**Akkermansia muciniphila Amuc_0214, Thiamine pyrophosphate protein TPP binding domain protein**

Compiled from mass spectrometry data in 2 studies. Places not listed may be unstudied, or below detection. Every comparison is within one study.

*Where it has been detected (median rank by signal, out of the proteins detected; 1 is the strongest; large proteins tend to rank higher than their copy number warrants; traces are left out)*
  cultured cells  #760 of 1500 (1 study)
  feces (Mus musculus with Bacteroides caecimuris with Akkermansia muciniphila)  #2700 of 3900 (1 study)

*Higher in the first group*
  added Akkermansia muciniphila vs Bacteroides caecimuris alone, in control mice — feces of gnotobiotic mice colonized with Bacteroides caecimuris — quantified only in wild type, +Akkermansia (n=6)